# Ustilago maydis FB2 cells in cysteine-supplemented versus plain SLac medium

Ustilago maydis, the corn smut fungus, may use sulfur metabolism during infection of maize, and hydrogen sulfide produced from cysteine is thought to help decide whether host or pathogen prevails. FB2 cells were grown in SLac medium with or without added cysteine, a condition that promotes H2S production, and their cytoplasmic proteomes were compared.

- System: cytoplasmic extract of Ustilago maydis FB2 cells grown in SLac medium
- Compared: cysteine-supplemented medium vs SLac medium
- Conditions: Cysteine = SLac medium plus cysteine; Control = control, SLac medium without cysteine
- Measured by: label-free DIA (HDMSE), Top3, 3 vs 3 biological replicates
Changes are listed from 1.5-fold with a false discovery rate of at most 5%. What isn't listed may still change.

Of 1097 proteins tested, 125 were higher and 189 lower in “Cysteine” than in “Control”.

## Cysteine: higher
- UMAG_02067 MDJ1-heat shock protein [42×, q=0.03]
- RVB1 RuvB-like helicase 1 [20×, q=0.01]
- UMAG_10009 Zn(2)-C6 fungal-type domain-containing protein [12×, q=0.01]
- UMAG_03252 Putative 26S proteasome non-ATPase regulatory subunit p58 [8.4×, q=0.01]
- UMAG_06429 MoaB/Mog domain-containing protein [7.8×, q=0.009]
- UMAG_11148 Uncharacterized protein [7.6×, q=0.03]
- opt6 Oligopeptide transporter 6 [7.6×, q=0.03]
- UMAG_06098 Extracellular metalloproteinase [6.9×, q=0.02]
- UMAG_03665 aldehyde dehydrogenase (NAD(+)) [6.2×, q=0.01]
- UMAG_00796 Uncharacterized protein [5.7×, q=0.02]
- UMAG_10173 Actin-related protein 2/3 complex subunit 4 [5.7×, q=0.008]
- UMAG_00283 2-dehydropantoate 2-reductase [5.1×, q=0.01]
- UMAG_05066 Uncharacterized protein [5×, q=0.03]
- UMAG_06285 carbamoyl-phosphate synthase (glutamine-hydrolyzing) [5×, q=0.01]
- UMAG_05676 Aminotransferase class I/classII domain-containing protein [4.9×, q=0.04]
- UMAG_06345 Putative cysteine synthase [4.8×, q=0.007]
- UMAG_04442 asparagine--tRNA ligase [4.7×, q=0.02]
- UMAG_01858 Agmatinase [4.6×, q=0.03]
- UMAG_00622 Putative proteasome regulatory particle base subunit RPT1 [4.6×, q=0.03]
- UMAG_01984 Putative alcohol dehydrogenase I [4.5×, q=0.001]
- UMAG_01614 Uncharacterized protein [4.2×, q=0.04]
- UMAG_03738 Putative ATP dependent RNA helicase [4.1×, q=0.008]
- UMAG_04793 Survival factor 1 [4.1×, q=0.04]
- UMAG_03959 T-complex protein 1 subunit epsilon [4×, q=0.02]
- UMAG_10825 3-hydroxyacyl-CoA dehydrogenase [3.8×, q=0.02]
- UMAG_11674 (2E_6E)-farnesyl diphosphate synthase [3.7×, q=0.02]
- UMAG_11363 Lumazine-binding domain-containing protein [3.7×, q=0.04]
- UMAG_10691 Long-chain-fatty-acid--CoA ligase [3.7×, q=0.02]
- UMAG_12026 Methyltransferase type 11 domain-containing protein [3.7×, q=0.004]
- PRT1 Eukaryotic translation initiation factor 3 subunit B [3.6×, q=0.02]
- UMAG_01941 AB hydrolase-1 domain-containing protein [3.6×, q=0.007]
- UMAG_11554 Glucose-methanol-choline oxidoreductase N-terminal domain-containing protein [3.5×, q=0.04]
- UMAG_10665 Acyl-CoA dehydrogenase [3.3×, q=0.03]
- UMAG_03669 Putative NADH dehydrogenase (Ubiquinone) [3.3×, q=0.02]
- UMAG_11382 Putative 2-Nitropropane dioxygenase [3.2×, q=0.008]
- UMAG_05275 Protein-serine/threonine kinase [3.2×, q=0.007]
- UMAG_04063 AB hydrolase-1 domain-containing protein [3.2×, q=0.02]
- UMAG_04971 Putative fumarate reductase [3.2×, q=0.003]
- UMAG_03411 Endo-1,4-beta-xylanase UM03411 [3.1×, q=0.005]
- UMAG_11922 chitin deacetylase [3.1×, q=0.03]
- UMAG_02097 Enoyl-CoA hydratase/isomerase domain-containing protein [3×, q=0.03]
- UMAG_02235 AMP-binding protein [2.9×, q=0.01]
- UMAG_11534 Putative ubiquinol--cytochrome-c reductase catalytic subunit CYT1 [2.9×, q=0.02]
- UMAG_01180 Putative casein kinase 2 catalytic subunit CKA2 [2.9×, q=0.03]
- UMAG_10088 AMP-dependent synthetase/ligase domain-containing protein [2.9×, q=0.02]
- UMAG_10708 ACT domain-containing protein [2.9×, q=0.03]
- UMAG_05292 Pep3/Vps18/deep orange domain-containing protein [2.8×, q=0.02]
- UMAG_02375 Putative karyopherin subunit beta-1 (Importin 95) [2.8×, q=0.007]
- UMAG_03199 glutamine--fructose-6-phosphate transaminase (isomerizing) [2.7×, q=0.007]
- UMAG_03451 Nitronate monooxygenase domain-containing protein [2.7×, q=0.003]
- UMAG_03678 PH domain-containing protein [2.7×, q=0.02]
- UMAG_10254 AB hydrolase-1 domain-containing protein [2.7×, q=0.01]
- UMAG_04399 Putative succinate-fumarate transporter [2.7×, q=0.003]
- UMAG_02592 2-hydroxy-3-oxopropionate reductase [2.7×, q=0.01]
- UMAG_04057 Thioester reductase (TE) domain-containing protein [2.7×, q=0.04]
- UMAG_03449 Septin 3 [2.6×, q=0.01]
- UMAG_10104 Putative glycerol 2-dehydrogenase (NADP(+)) [2.6×, q=0.01]
- UMAG_04848 threonine--tRNA ligase [2.6×, q=0.04]
- UMAG_11241 Aldehyde dehydrogenase [2.6×, q=0.02]
- UMAG_12005 Proteasome subunit beta [2.6×, q=0.03]
- UMAG_10444 Putative nitrilase [2.5×, q=0.03]
- UMAG_04562 Aspartate aminotransferase [2.5×, q=0.006]
- UMAG_04192 Putative translation termination factor eRF1 [2.5×, q=0.007]
- UMAG_06336 GH26 domain-containing protein [2.5×, q=0.01]
- UMAG_01986 Putative sterol carrier protein [2.4×, q=0.008]
- GET3 ATPase GET3 [2.4×, q=0.04]
- UMAG_11952 Putative heat shock protein 80 [2.4×, q=0.01]
- UMAG_00945 Putative n-acetyl-gamma-glutamyl-phosphate reductase [2.4×, q=0.01]
- UMAG_11659 Putative AMP-binding protein [2.4×, q=0.02]
- SEC13 Protein transport protein SEC13 [2.4×, q=0.03]
- HTB1 Histone H2B [2.4×, q=0.007]
- UMAG_03811 6-phosphogluconolactonase [2.4×, q=0.01]
- UMAG_05893 Uncharacterized protein [2.4×, q=0.04]
- UMAG_05564 HECT-type E3 ubiquitin transferase [2.3×, q=0.006]
- UMAG_15040 arginine--tRNA ligase [2.3×, q=0.01]
- UMAG_01529 CBS domain-containing protein [2.3×, q=0.04]
- UMAG_05644 Enoyl reductase (ER) domain-containing protein [2.3×, q=0.01]
- UMAG_06063 Glutamate decarboxylase [2.3×, q=0.02]
- UMAG_00756 Rab GDP dissociation inhibitor [2.3×, q=0.007]
- UMAG_11095 valine--tRNA ligase [2.2×, q=0.03]
- UMAG_02581 Plasma membrane ATPase [2.2×, q=0.005]
- MET3 Sulfate adenylyltransferase [2.2×, q=0.01]
- UMAG_06400 Acyl-CoA dehydrogenase [2.2×, q=0.01]
- UMAG_10385 3-deoxy-7-phosphoheptulonate synthase [2.2×, q=0.05]
- UMAG_02639 ubiquitinyl hydrolase 1 [2.2×, q=0.05]
- UMAG_04400 Putative protease B [2.2×, q=0.04]
- UMAG_12106 tripeptidyl-peptidase II [2.2×, q=0.03]
- UMAG_02967 Nucleoside diphosphate kinase [2.1×, q=0.01]
- UMAG_10847 NADH dehydrogenase [ubiquinone] 1 alpha subcomplex subunit [2.1×, q=0.04]
- UMAG_03807 Uncharacterized protein [2.1×, q=0.04]
- UMAG_11403 Meiotic sister chromatid recombination protein 1 [2.1×, q=0.03]
- UMAG_03158 Enoyl-CoA hydratase [2.1×, q=0.03]
- UMAG_04285 Isocitrate lyase [2×, q=0.009]
- UMAG_00560 Putative glycogen synthase kinase 3 alpha [2×, q=0.02]
- UMAG_11098 Glutamine synthetase [2×, q=0.04]
- UMAG_01212 Electron transfer flavoprotein-ubiquinone oxidoreductase [2×, q=0.05]
- UMAG_01747 MaoC-like domain-containing protein [1.9×, q=0.03]
- UMAG_00387 ADP-ribosylation factor [1.9×, q=0.02]
- UMAG_02508 Aldehyde dehydrogenase (NADP(+)) ALD4 from Ustilago maydis [1.9×, q=0.02]
- UMAG_10840 Putative trifunctional formate-tetrahydrofolate ligase/methenyltetrahydrofolate cyclohydrolase/methylenetetrahydrofolate dehydrogenase MIS1 [1.9×, q=0.03]
- UMAG_11945 Phosphotransferase [1.9×, q=0.05]
- UMAG_11807 ATP phosphoribosyltransferase [1.9×, q=0.03]
- INT6 Eukaryotic translation initiation factor 3 subunit E [1.9×, q=0.04]
- UMAG_03169 Ornithine aminotransferase [1.9×, q=0.03]
- UMAG_10695 Putative NADH dehydrogenase (Ubiquinone) 78K chain [1.9×, q=0.03]
- UMAG_03921 Clathrin heavy chain [1.8×, q=0.03]
- UMAG_10014 HMF1-Heat-shock induceable Inhibitor of cell Growth [1.8×, q=0.01]
- UMAG_05503 ATPase V1 complex subunit H C-terminal domain-containing protein [1.8×, q=0.05]
- UMAG_04115 homocitrate synthase [1.8×, q=0.02]
- UMAG_01329 Putative isocitrate dehydrogenase (NAD(+)) IDH1 [1.7×, q=0.01]
- UMAG_03351 Translation initiation factor RLI1 [1.7×, q=0.02]
- UMAG_04530 Putative guanine nucleotide transmembrane transporter [1.7×, q=0.02]
- UMAG_11896 Putative NADH-ubiquinone oxidoreductase [1.7×, q=0.04]
- UMAG_11590 Putative metalloendopeptidase contributor [1.7×, q=0.03]
- UMAG_05131 Putative Acetoacetyl-CoA synthetase [1.7×, q=0.05]
- UMAG_04873 Putative homoisocitrate dehydrogenase [1.7×, q=0.03]
- UMAG_05617 Alpha/beta hydrolase fold-3 domain-containing protein [1.6×, q=0.03]
- UMAG_06117 Obg-like ATPase 1 [1.6×, q=0.04]
- UMAG_11946 Putative UDP-galactopyranose mutase [1.6×, q=0.04]
- UMAG_01533 N-acetyltransferase domain-containing protein [1.6×, q=0.04]
- UMAG_10787 fumarate hydratase [1.6×, q=0.04]
- UMAG_02899 Aconitate hydratase_ mitochondrial [1.6×, q=0.03]
- COF1 Cofilin [1.6×, q=0.04]
- UMAG_10788 Aminopeptidase [1.5×, q=0.03]
- LEU1 3-isopropylmalate dehydratase [1.5×, q=0.03]

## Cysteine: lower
- UMAG_05276 Uncharacterized protein [46×, q=0.01]
- aI2 Probable intron-encoded endonuclease aI2 [42×, q=0.03]
- UMAG_01187 UspA domain-containing protein [32×, q=0.005]
- UMAG_02667 Succinyl-CoA:3-ketoacid-coenzyme A transferase [24×, q=0.003]
- UMAG_11344 Flavin reductase like domain-containing protein [21×, q=0.001]
- UMAG_10898 Short-chain alcohol dehydrogenase [15×, q=0.004]
- UMAG_03017 Uncharacterized protein [15×, q=0.01]
- UMAG_10876 Fumarylacetoacetase-like C-terminal domain-containing protein [14×, q=0.01]
- UMAG_03504 Nucleoside phosphorylase domain-containing protein [13×, q=0.03]
- UMAG_12017 Phosphoglycerate mutase-like protein [11×, q=0.005]
- UMAG_10373 6_7-dimethyl-8-ribityllumazine synthase [11×, q=0.0009]
- UMAG_04681 DUF829-domain-containing protein [11×, q=0.0004]
- UMAG_11497 Putative UDP-N-acetylglucosamine pyrophosphorylase [10×, q=0.002]
- UMAG_11944 Putative glycerol 2-dehydrogenase (NADP(+)) [10×, q=0.001]
- UMAG_10226 Calcineurin subunit B [9.7×, q=0.009]
- UMAG_03971 gluconokinase [9.3×, q=0.01]
- UMAG_12125 Uncharacterized protein [8.8×, q=0.01]
- UMAG_04899 Aspartate-semialdehyde dehydrogenase [8.6×, q=0.007]
- UMAG_02959 ACB domain-containing protein [8.1×, q=0.001]
- UMAG_03304 Beta-flanking protein [7.7×, q=0.01]
- UMAG_00027 Uncharacterized protein [7.7×, q=0.005]
- UMAG_01926 Allantoicase domain-containing protein [7.4×, q=0.01]
- RCO1 Resveratrol cleavage oxygenase 1 [7.1×, q=0.004]
- UMAG_04128 Aminotransferase class V domain-containing protein [7.1×, q=0.002]
- UMAG_02642 Nitroreductase domain-containing protein [7×, q=0.03]
- UMAG_03850 glutamate synthase (NADH) [6.9×, q=0.01]
- UMAG_10197 Ribosomal 40S subunit protein S23 [6.8×, q=0.01]
- UMAG_11260 serine--tRNA ligase [6.8×, q=0.0006]
- UMAG_10938 Putative NADP-dependent mannitol dehydrogenase [6.6×, q=0.005]
- UMAG_01710 Peptidase M20 dimerisation domain-containing protein [6.6×, q=0.007]
- UMAG_02801 Glutamate dehydrogenase [6.6×, q=0.01]
- UMAG_11708 D-aminoacyl-tRNA deacylase [6.3×, q=0.006]
- UMAG_10872 Nudix hydrolase domain-containing protein [6.2×, q=0.02]
- UMAG_10769 Putative potassium channel subunit beta [6.1×, q=0.03]
- UMAG_02057 Putative hsp90 cochaperone [5.9×, q=0.005]
- UMAG_02980 dihydroxy-acid dehydratase [5.7×, q=0.01]
- UMAG_02445 Serine/threonine-protein phosphatase [5.7×, q=0.004]
- UMAG_01843 Putative acetyl-CoA C-acyltransferase [5.4×, q=0.002]
- UMAG_05586 Hydroxyquinol-1_2-dioxygenase [5.2×, q=0.002]
- UMAG_00037 Rieske domain-containing protein [5.1×, q=0.03]
- UMAG_04497 Arginosuccinase [5×, q=0.02]
- UMAG_04262 Nicotinate-nucleotide pyrophosphorylase [carboxylating] [5×, q=0.02]
- UMAG_05988 Intradiol ring-cleavage dioxygenases domain-containing protein [4.8×, q=0.002]
- PIM1 Lon protease homolog_ mitochondrial [4.8×, q=0.04]
- BNA5 Kynureninase [4.7×, q=0.002]
- UMAG_11449 Phenol 2-monooxygenase [4.7×, q=0.002]
- UMAG_05880 Putative methylsterol monooxygenase [4.7×, q=0.01]
- UMAG_04939 Arginase [4.7×, q=0.002]
- UMAG_02783 Branched-chain amino acid aminotransferase [4.6×, q=0.002]
- UMAG_05068 Putative Arylsulfatase [4.6×, q=0.04]
- UMAG_05412 Shikimate dehydrogenase substrate binding N-terminal domain-containing protein [4.5×, q=0.01]
- UMAG_01285 Nudix hydrolase domain-containing protein [4.5×, q=0.02]
- UMAG_10705 Cyclin-dependent serine/threonine-protein kinase [4.2×, q=0.01]
- UMAG_00802 Histone-binding protein RBBP4 N-terminal domain-containing protein [4.2×, q=0.006]
- UMAG_11720 Cystathionine beta-lyase [4.2×, q=0.002]
- UMAG_10479 ATP synthase subunit K_ mitochondrial [4.1×, q=0.002]
- UMAG_01619 Glycerol-3-phosphate dehydrogenase [4.1×, q=0.002]
- UMAG_11054 peptidylprolyl isomerase [4×, q=0.007]
- UMAG_04994 Dolichyl-diphosphooligosaccharide--protein glycosyltransferase subunit WBP1 [3.9×, q=0.01]
- UMAG_10573 Ribosomal 60S subunit protein L7 [3.9×, q=0.02]
- UMAG_03037 BOI1-BEM1 protein-binding protein [3.9×, q=0.04]
- UMAG_02485 Putative GTP-binding protein ypt5 [3.9×, q=0.005]
- UMAG_06182 Mitochondrial p32 family protein from Ustilago maydis [3.8×, q=0.01]
- UMAG_00816 4-amino-5-hydroxymethyl-2-methylpyrimidine phosphate synthase [3.8×, q=0.002]
- UMAG_11139 Hypervirulence associated protein TUDOR domain-containing protein [3.8×, q=0.01]
- PAB1 Polyadenylate-binding protein 1 [3.7×, q=0.01]
- UMAG_01049 Putative acyl-CoA dehydrogenase_ medium-chain specific [3.7×, q=0.001]
- UMAG_06045 Urease [3.7×, q=0.01]
- UMAG_05549 inositol-3-phosphate synthase [3.7×, q=0.01]
- UMAG_05019 S-adenosylmethionine synthase [3.6×, q=0.002]
- UMAG_03726 Peptidyl-prolyl cis-trans isomerase [3.6×, q=0.002]
- UMAG_10236 Ribosomal 40S subunit protein S11 [3.6×, q=0.006]
- UMAG_03938 CS domain-containing protein [3.5×, q=0.01]
- EGD2 Nascent polypeptide-associated complex subunit alpha [3.5×, q=0.006]
- UMAG_10402 Dihydrolipoamide acetyltransferase component of pyruvate dehydrogenase complex [3.5×, q=0.004]
- katG Catalase-peroxidase [3.5×, q=0.007]
- UMAG_11511 RRM domain-containing protein [3.5×, q=0.01]
- UMAG_00658 Ribosomal 40S subunit protein S13 [3.5×, q=0.01]
- UMAG_00955 Putative stearoyl-CoA desaturase [3.5×, q=0.01]
- ALA1 Alanine--tRNA ligase [3.4×, q=0.005]
- UMAG_01971 CENP-V/GFA domain-containing protein [3.4×, q=0.003]
- UMAG_10699 Importin subunit alpha [3.4×, q=0.03]
- UMAG_04641 Carboxypeptidase [3.4×, q=0.01]
- UMAG_03737 AMP-dependent synthetase/ligase domain-containing protein [3.3×, q=0.003]
- UMAG_00053 Catabolic 3-dehydroquinase [3.3×, q=0.01]
- UMAG_03356 phosphopyruvate hydratase [3.3×, q=0.02]
- UMAG_00867 Ribosomal 40S subunit protein S22 [3.2×, q=0.03]
- UMAG_05130 Phosphoenolpyruvate carboxykinase (ATP) [3.2×, q=0.01]
- UMAG_04382 Putative methylcrotonoyl-CoA carboxylase biotin carboxylase chain [3.2×, q=0.01]
- UMAG_05570 Uncharacterized protein [3.2×, q=0.03]
- UMAG_01205 Plasma membrane ATPase [3.2×, q=0.007]
- UMAG_04943 40S ribosomal protein S26 [3.2×, q=0.02]
- UMAG_11012 Ankyrin repeat protein [3.2×, q=0.005]
- UMAG_10387 Putative 1_4-Benzoquinone reductase [3.1×, q=0.02]
- UMAG_10870 Glucose-6-phosphate 1-epimerase [3.1×, q=0.03]
- UMAG_10339 Uncharacterized protein [3.1×, q=0.005]
- UMAG_01269 NAD binding dehydrogenase [3.1×, q=0.01]
- UMAG_00934 5-methyltetrahydropteroyltriglutamate--homocysteine S-methyltransferase [3.1×, q=0.01]
- UMAG_11719 40S ribosomal protein S4 [3×, q=0.005]
- UMAG_12044 Mitochondrial import inner membrane translocase subunit [3×, q=0.02]
- UMAG_04480 Enoyl reductase (ER) domain-containing protein [3×, q=0.04]
- UMAG_11233 Ribosomal 60S subunit protein L2 [3×, q=0.03]
- UMAG_05204 Uncharacterized protein [3×, q=0.03]
- UMAG_06414 Polyketide synthase [3×, q=0.01]
- UMAG_02778 NADP-dependent oxidoreductase domain-containing protein [3×, q=0.007]
- UMAG_11275 FAD-binding PCMH-type domain-containing protein [2.9×, q=0.01]
- UMAG_00936 Serine/threonine-protein phosphatase [2.9×, q=0.04]
- UMAG_03724 LHP1-RNA binding protein [2.9×, q=0.03]
- UMAG_10976 Methyltransferase type 11 domain-containing protein [2.9×, q=0.01]
- UMAG_00256 3-oxoacyl-[acyl-carrier protein] reductase [2.9×, q=0.03]
- UMAG_11205 Putative Rab family GTPase YPT6 [2.9×, q=0.03]
- UMAG_02353 Ribosomal 40S subunit protein S9 [2.8×, q=0.01]
- UMAG_00126 chitin deacetylase [2.8×, q=0.01]
- PAL1 Phenylalanine ammonia-lyase [2.7×, q=0.004]
- UMAG_11827 40S ribosomal protein S6 [2.7×, q=0.02]
- UMAG_00315 biotin synthase [2.7×, q=0.04]
- UMAG_01090 Putative acetyl-CoA C-acyltransferase [2.7×, q=0.01]
- UMAG_01861 Enoyl reductase (ER) domain-containing protein [2.7×, q=0.01]
- UMAG_02276 60S ribosomal protein L6 [2.7×, q=0.04]
- UMAG_11598 NADP-dependent oxidoreductase domain-containing protein [2.7×, q=0.04]
- UMAG_10441 Putative SNAP receptor [2.6×, q=0.04]
- UMAG_02300 Putative alpha-amylase [2.6×, q=0.006]
- UMAG_03085 Superoxide dismutase [2.6×, q=0.004]
- UMAG_05197 PIG-P domain-containing protein [2.6×, q=0.02]
- UMAG_01250 Multifunctional fusion protein [2.5×, q=0.007]
- UMAG_04332 J domain-containing protein [2.5×, q=0.03]
- UMAG_05134 Sacsin/Nov domain-containing protein [2.5×, q=0.03]
- UMAG_01892 methylisocitrate lyase [2.5×, q=0.02]
- UMAG_10757 DUF866-domain-containing protein [2.5×, q=0.02]
- UMAG_11939 Cytochrome b5 heme-binding domain-containing protein [2.4×, q=0.01]
- UMAG_10053 Carbonic anhydrase [2.4×, q=0.01]
- UMAG_00109 Putative dihydroxyacetone kinase [2.4×, q=0.01]
- UMAG_05863 Ubiquitin-like domain-containing protein [2.4×, q=0.03]
- UMAG_04044 Glucose-methanol-choline oxidoreductase N-terminal domain-containing protein [2.4×, q=0.04]
- UMAG_04838 isopentenyl-diphosphate Delta-isomerase [2.4×, q=0.05]
- UMAG_11536 Ribosomal 60S subunit protein L5 [2.3×, q=0.04]
- hcs1 Hydroxymethylglutaryl-CoA synthase [2.3×, q=0.006]
- UMAG_00797 Adenosine kinase [2.3×, q=0.02]
- UMAG_04175 glycine dehydrogenase (aminomethyl-transferring) [2.3×, q=0.01]
- UMAG_01189 Putative translation elongation factor 1 subunit beta [2.3×, q=0.01]
- UMAG_01943 Glycoside hydrolase family 31 N-terminal domain-containing protein [2.2×, q=0.04]
- UMAG_11644 Glutathione reductase [2.2×, q=0.04]
- EGD1 Nascent polypeptide-associated complex subunit beta [2.2×, q=0.009]
- UMAG_00496 Mismatch base pair and cruciform DNA recognition protein Hmp1 from Ustilago maydis [2.2×, q=0.03]
- UMAG_03308 leucyl aminopeptidase [2.2×, q=0.01]
- UMAG_11007 GTP-binding protein Rab5c [2.2×, q=0.02]
- UMAG_02703 fructose-bisphosphatase [2.1×, q=0.007]
- UMAG_11906 Mitochondrial import inner membrane translocase subunit [2.1×, q=0.01]
- UMAG_00005 Putative Benzoate 4-monooxygenase cytochrome P450 [2.1×, q=0.007]
- UMAG_03511 40S ribosomal protein S8 [2.1×, q=0.02]
- UMAG_03006 Putative aldo-keto reductase yakc from Ustilago maydis [2.1×, q=0.03]
- UMAG_11589 Ribosomal 60S subunit protein L17 [2.1×, q=0.03]
- TSF1 Elongation factor Ts, mitochondrial [2×, q=0.05]
- UMAG_01872 Gmc type oxidoreductase [2×, q=0.01]
- UMAG_11411 Ribosomal 40S subunit protein S24 [2×, q=0.04]
- UMAG_10598 Nucleoside diphosphate kinase [2×, q=0.01]
- UMAG_01711 Glucose-methanol-choline oxidoreductase N-terminal domain-containing protein [2×, q=0.02]
- UMAG_00789 Putative carnitine O-acetyltransferase [2×, q=0.02]
- UMAG_10059 Inhibitor I9 domain-containing protein [2×, q=0.02]
- UMAG_10524 MI domain-containing protein [2×, q=0.04]
- UMAG_04046 Aldehyde dehydrogenase domain-containing protein [2×, q=0.03]
- UMAG_03298 Putative acetyl-CoA C-acetyltransferase [2×, q=0.01]
- UMAG_10360 Ribosomal 40S subunit protein S14 [1.9×, q=0.03]
- UMAG_01233 Putative phosphoglycerate dehydrogenase [1.9×, q=0.01]
- UMAG_12213 Mog1p/PsbP-like protein [1.9×, q=0.03]
- UMAG_11722 Putative type I HSP40 co-chaperone YDJ1 [1.9×, q=0.04]
- UMAG_11261 Ribosomal 40S subunit protein S17 [1.9×, q=0.04]
- UMAG_02360 Uncharacterized protein [1.9×, q=0.03]
- UMAG_11556 Putative enoyl-CoA hydratase [1.9×, q=0.04]
- UMAG_02105 Putative 3-hydroxybutyryl-CoA dehydrogenase [1.9×, q=0.04]
- UMAG_10331 Redoxin domain-containing protein [1.9×, q=0.03]
- UMAG_12021 Isochorismatase-like domain-containing protein [1.9×, q=0.02]
- UMAG_03734 Adenosylhomocysteinase [1.9×, q=0.02]
- UMAG_11135 40S ribosomal protein S27 [1.8×, q=0.03]
- UMAG_04588 Putative ubiquitin-ribosomal 40S subunit protein S31 fusion protein [1.8×, q=0.03]
- UMAG_05521 Damage-control phosphatase ARMT1-like metal-binding domain-containing protein [1.8×, q=0.04]
- UMAG_04632 Putative ribosomal protein P2 [1.8×, q=0.04]
- UMAG_01172 Succinate dehydrogenase [ubiquinone] flavoprotein subunit_ mitochondrial [1.7×, q=0.03]
- UMAG_03398 Beta-lactamase-related domain-containing protein [1.7×, q=0.04]
- UMAG_05139 Ribosomal 40S subunit protein S2 [1.7×, q=0.05]
- UMAG_10961 Glycine cleavage system H protein [1.7×, q=0.03]
- UMAG_02867 Putative glutaredoxin [1.7×, q=0.04]
- UMAG_10586 Serine hydroxymethyltransferase [1.7×, q=0.02]
- UMAG_03103 Putative ribose-5-phosphate isomerase [1.6×, q=0.03]
- UMAG_01708 Homoserine dehydrogenase [1.6×, q=0.04]
- UMAG_03854 Pyruvate dehydrogenase E1 component subunit alpha [1.6×, q=0.02]
- UMAG_11741 NADP-dependent oxidoreductase domain-containing protein [1.6×, q=0.03]
- SDH2 Succinate dehydrogenase [ubiquinone] iron-sulfur subunit, mitochondrial [1.6×, q=0.04]
- UMAG_12039 NADH-ubiquinone oxidoreductase 21.3 kDa subunit [1.5×, q=0.04]

Proteasome subunits (the p58 non-ATPase regulatory subunit and RPT1), fatty-acid enzymes such as 3-hydroxyacyl-CoA dehydrogenase and long-chain-fatty-acid–CoA ligase, and an extracellular metalloproteinase are higher with cysteine. Several small-subunit ribosomal proteins (S23, S24, S26) and serine–tRNA ligase are lower, which fits reduced translational machinery. A putative cysteine synthase also rises despite the cysteine supply.